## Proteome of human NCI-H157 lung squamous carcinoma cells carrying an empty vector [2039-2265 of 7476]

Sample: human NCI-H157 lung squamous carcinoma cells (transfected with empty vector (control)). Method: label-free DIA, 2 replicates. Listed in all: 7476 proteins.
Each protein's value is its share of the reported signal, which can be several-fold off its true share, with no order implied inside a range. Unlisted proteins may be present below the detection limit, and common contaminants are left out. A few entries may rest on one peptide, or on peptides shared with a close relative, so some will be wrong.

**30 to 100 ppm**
Gene	Name
AASDHPPT	L-aminoadipate-semialdehyde dehydrogenase-phosphopantetheinyl transferase
ABHD5	1-acylglycerol-3-phosphate O-acyltransferase ABHD5
ABI1	Abl interactor 1
ACOT1	Acyl-coenzyme A thioesterase 1
ACOT9	Acyl-coenzyme A thioesterase 9, mitochondrial
AK4	Adenylate kinase 4, mitochondrial
ALDH3A2	Aldehyde dehydrogenase family 3 member A2
AMFR	E3 ubiquitin-protein ligase AMFR
ANKRD17	Ankyrin repeat domain-containing protein 17
ANP32E	Acidic leucine-rich nuclear phosphoprotein 32 family member E
ARL2	ADP-ribosylation factor-like protein 2
ARL3	ADP-ribosylation factor-like protein 3
BLMH	Bleomycin hydrolase
BRI3BP	BRI3-binding protein
BUD31	Protein BUD31 homolog
CAVIN1	Caveolae-associated protein 1
CCDC86	Coiled-coil domain-containing protein 86
CDK11B	Cyclin-dependent kinase 11B
CDK5	Cyclin-dependent kinase 5
CEBPZ	CCAAT/enhancer-binding protein zeta
CHERP	Calcium homeostasis endoplasmic reticulum protein
CHMP2B	Charged multivesicular body protein 2b
CLPTM1L	Lipid scramblase CLPTM1L
CLPX	ATP-dependent clpX-like chaperone, mitochondrial
CNOT1	CCR4-NOT transcription complex subunit 1
COPS7A	COP9 signalosome complex subunit 7a
COQ5	2-methoxy-6-polyprenyl-1,4-benzoquinol methylase, mitochondrial
COX20	Cytochrome c oxidase assembly protein COX20, mitochondrial
CPD	Carboxypeptidase D
CRK	Adapter molecule crk
CSTF1	Cleavage stimulation factor subunit 1
CSTF2T	Cleavage stimulation factor subunit 2 tau variant
CUL1	Cullin-1
CUL3	Cullin-3
CYB5A	Cytochrome b5
CYSTM1	Cysteine-rich and transmembrane domain-containing protein 1
DBT	Lipoamide acyltransferase component of branched-chain alpha-keto acid dehydrogenase complex, mitochondrial
DCTN2	Dynactin subunit 2
DDX10	Probable ATP-dependent RNA helicase DDX10
DDX49	Probable ATP-dependent RNA helicase DDX49
DDX50	ATP-dependent RNA helicase DDX50
DHFR	Dihydrofolate reductase
DIABLO	Diablo IAP-binding mitochondrial protein
DNAJC11	DnaJ homolog subfamily C member 11
DNAJC2	DnaJ homolog subfamily C member 2
DNAJC3	DnaJ homolog subfamily C member 3
DNASE2	Deoxyribonuclease-2-alpha
DNMT1	DNA (cytosine-5)-methyltransferase 1
DPM3	Dolichol-phosphate mannosyltransferase subunit 3
DRAP1	Dr1-associated corepressor
EIF2AK2	Interferon-induced, double-stranded RNA-activated protein kinase
EMC2	ER membrane protein complex subunit 2
EMP3	Epithelial membrane protein 3
ENG	Endoglin
EPB41L2	Band 4.1-like protein 2
ERMP1	Endoplasmic reticulum metallopeptidase 1
EXOSC3	Exosome complex component RRP40
EXOSC5	Exosome complex component RRP46
EXOSC6	Exosome complex component MTR3
EXOSC7	Exosome complex component RRP42
F3	Tissue factor
FAM50A	Protein FAM50A
FLOT2	Flotillin-2
GDI1	Rab GDP dissociation inhibitor alpha
GEMIN4	Gem-associated protein 4
GLMN	Glomulin
GMFB	Glia maturation factor beta
GORASP2	Golgi reassembly-stacking protein 2
GRHPR	Glyoxylate reductase/hydroxypyruvate reductase
GTF3C1	General transcription factor 3C polypeptide 1
GYS1	Glycogen [starch] synthase, muscle
HACD2	Very-long-chain (3R)-3-hydroxyacyl-CoA dehydratase 2
HACL1	2-hydroxyacyl-CoA lyase 1
HAX1	HCLS1-associated protein X-1
HEBP1	Heme-binding protein 1
HGS	Hepatocyte growth factor-regulated tyrosine kinase substrate
HK1	Hexokinase-1
HMGA1	High mobility group protein HMG-I/HMG-Y
HMOX2	Heme oxygenase 2
HNRNPLL	Heterogeneous nuclear ribonucleoprotein L-like
HSPB8	Heat shock protein beta-8
HTATSF1	17S U2 SnRNP complex component HTATSF1
IMP4	U3 small nucleolar ribonucleoprotein protein IMP4
ISCU	Iron-sulfur cluster assembly enzyme ISCU
ITGB4	Integrin beta-4
ITPR3	Inositol 1,4,5-trisphosphate-gated calcium channel ITPR3
JUNB	Transcription factor JunB
KNSTRN	Small kinetochore-associated protein
KTN1	Kinectin
LAMB1	Laminin subunit beta-1
LARP7	La-related protein 7
LCLAT1	Lysocardiolipin acyltransferase 1
LRRFIP1	Leucine-rich repeat flightless-interacting protein 1
LUC7L3	Luc7-like protein 3
MAPK3	Mitogen-activated protein kinase 3
MAPKAPK2	MAP kinase-activated protein kinase 2
MCMBP	Mini-chromosome maintenance complex-binding protein
MEPCE	7SK snRNA methylphosphate capping enzyme
MGAT2	Alpha-1,6-mannosyl-glycoprotein 2-beta-N-acetylglucosaminyltransferase
MPZL1	Myelin protein zero-like protein 1
MRE11	Double-strand break repair protein MRE11
MRPL11	Large ribosomal subunit protein uL11m
MRPL19	Large ribosomal subunit protein bL19m
MRPL3	Large ribosomal subunit protein uL3m
MRPL37	Large ribosomal subunit protein mL37
MRPL43	Large ribosomal subunit protein mL43
MRPS24	Small ribosomal subunit protein uS3m
MRRF	Ribosome-recycling factor, mitochondrial
MT-ATP8	ATP synthase F(0) complex subunit 8
MTHFD1L	Monofunctional C1-tetrahydrofolate synthase, mitochondrial
MTR	Methionine synthase
NCBP1	Nuclear cap-binding protein subunit 1
NCKAP1	Nck-associated protein 1
NDRG1	Protein NDRG1
NDUFA12	NADH dehydrogenase [ubiquinone] 1 alpha subcomplex subunit 12
NDUFA5	NADH dehydrogenase [ubiquinone] 1 alpha subcomplex subunit 5
NDUFAF2	NADH dehydrogenase [ubiquinone] 1 alpha subcomplex assembly factor 2
NELFE	Negative elongation factor E
NENF	Neudesin
NFU1	NFU1 iron-sulfur cluster scaffold homolog, mitochondrial
NOC3L	Nucleolar complex protein 3 homolog
NOL9	Polynucleotide 5'-hydroxyl-kinase NOL9
NPC2	NPC intracellular cholesterol transporter 2
NQO2	Ribosyldihydronicotinamide dehydrogenase [quinone]
NSA2	Ribosome biogenesis protein NSA2 homolog
NT5C3A	Cytosolic 5'-nucleotidase 3A
NTMT1	N-terminal Xaa-Pro-Lys N-methyltransferase 1
NUDT16	U8 snoRNA-decapping enzyme
NUDT3	Diphosphoinositol polyphosphate phosphohydrolase 1
NUP43	Nucleoporin Nup43
NXF1	Nuclear RNA export factor 1
OGFR	Opioid growth factor receptor
ORC2	Origin recognition complex subunit 2
ORMDL2	ORM1-like protein 2
PARVA	Alpha-parvin
PAXX	Protein PAXX
PBDC1	Protein PBDC1
PBRM1	Protein polybromo-1
PDCD2L	Programmed cell death protein 2-like
PDCD4	Programmed cell death protein 4
PEF1	Peflin
PEX19	Peroxisomal biogenesis factor 19
PFDN4	Prefoldin subunit 4
PFKFB2	6-phosphofructo-2-kinase/fructose-2,6-bisphosphatase 2
PFKL	ATP-dependent 6-phosphofructokinase, liver type
PHAX	Phosphorylated adapter RNA export protein
PIGU	GPI-anchor transamidase component PIGU
PLD3	5'-3' exonuclease PLD3
PLOD1	Procollagen-lysine,2-oxoglutarate 5-dioxygenase 1
PPP1R14B	Protein phosphatase 1 regulatory subunit 14B
PPP1R18	Phostensin
PPP4R3B	Serine/threonine-protein phosphatase 4 regulatory subunit 3B
PRKACA	cAMP-dependent protein kinase catalytic subunit alpha
PRMT3	Protein arginine N-methyltransferase 3
PRRC1	Protein PRRC1
PSEN2	Presenilin-2
PSMB8	Proteasome subunit beta type-8
PSME3IP1	PSME3-interacting protein
PTGFRN	Prostaglandin F2 receptor negative regulator
PTK2	Focal adhesion kinase 1
PTPN23	Tyrosine-protein phosphatase non-receptor type 23
QDPR	Dihydropteridine reductase
RAB32	Ras-related protein Rab-32
RBM25	RNA-binding protein 25
RBM28	RNA-binding protein 28
RBM34	RNA-binding protein 34
RCN3	Reticulocalbin-3
REEP5	Receptor expression-enhancing protein 5
RHOG	Rho-related GTP-binding protein RhoG
RIC8A	Chaperone Ric-8A
RNF114	E3 ubiquitin-protein ligase RNF114
RNF126	E3 ubiquitin-protein ligase RNF126
RNF181	E3 ubiquitin-protein ligase RNF181
RPA2	Replication protein A 32 kDa subunit
RPAP3	RNA polymerase II-associated protein 3
RPE	Ribulose-phosphate 3-epimerase
RRP8	Ribosomal RNA-processing protein 8
RWDD1	RWD domain-containing protein 1
S100A9	Protein S100-A9
SCAF8	SR-related and CTD-associated factor 8
SCRIB	Protein scribble homolog
SEC23IP	SEC23-interacting protein
SEC24A	Protein transport protein Sec24A
SEC62	Translocation protein SEC62
SEPHS1	Selenide, water dikinase 1
SH3GL1	Endophilin-A2
SHTN1	Shootin-1
SLC25A10	Mitochondrial dicarboxylate carrier
SLC27A2	Long-chain fatty acid transport protein 2
SLC35A4	SLC35A4 upstream open reading frame protein
SMARCA4	SWI/SNF-related matrix-associated actin-dependent regulator of chromatin subfamily A member 4
SMPD4	Sphingomyelin phosphodiesterase 4
SMU1	WD40 repeat-containing protein SMU1
SNTB2	Beta-2-syntrophin
SRC	Proto-oncogene tyrosine-protein kinase Src
SRXN1	Sulfiredoxin-1
STK10	Serine/threonine-protein kinase 10
STK3	Serine/threonine-protein kinase 3
SYDE1	Rho GTPase-activating protein SYDE1
TATDN1	Deoxyribonuclease TATDN1
TBC1D15	TBC1 domain family member 15
TBL3	Transducin beta-like protein 3
TDP2	Tyrosyl-DNA phosphodiesterase 2
THEM6	Protein THEM6
THOC3	THO complex subunit 3
TIMM13	Mitochondrial import inner membrane translocase subunit Tim13
TK1	Thymidine kinase, cytosolic
TMEM258	Dolichyl-diphosphooligosaccharide--protein glycosyltransferase subunit TMEM258
TOMM22	Mitochondrial import receptor subunit TOM22 homolog
TPMT	Thiopurine S-methyltransferase
TRA2A	Transformer-2 protein homolog alpha
TRAPPC1	Trafficking protein particle complex subunit 1
TRIM21	E3 ubiquitin-protein ligase TRIM21
TRIO	Triple functional domain protein
TRNT1	CCA tRNA nucleotidyltransferase 1, mitochondrial
TSG101	Tumor susceptibility gene 101 protein
TTC27	Tetratricopeptide repeat protein 27
TTC4	Tetratricopeptide repeat protein 4
UBE4B	Ubiquitin conjugation factor E4 B
UFL1	E3 UFM1-protein ligase 1
USP7	Ubiquitin carboxyl-terminal hydrolase 7
UTP3	Something about silencing protein 10
VAMP3	Vesicle-associated membrane protein 3
WDR44	WD repeat-containing protein 44
WDR82	WD repeat-containing protein 82
YTHDF2	YTH domain-containing family protein 2
ZFR	Zinc finger RNA-binding protein